Title: Chlorocebus sabaeus DCN1-like protein (DCUN1D1)

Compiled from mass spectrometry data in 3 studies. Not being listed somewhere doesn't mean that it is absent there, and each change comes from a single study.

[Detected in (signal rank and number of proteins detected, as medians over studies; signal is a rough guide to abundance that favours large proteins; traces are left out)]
- Vero E6 cells: rank 610 of 5100 (2 studies, 410 to 820)
- Vero E6 cells (Chlorocebus sabaeus with Severe acute respiratory syndrome coronavirus 2): rank 700 of 5200 (2 studies, 670 to 730)
- COS-7 cells: rank 3400 of 7900 (1 study)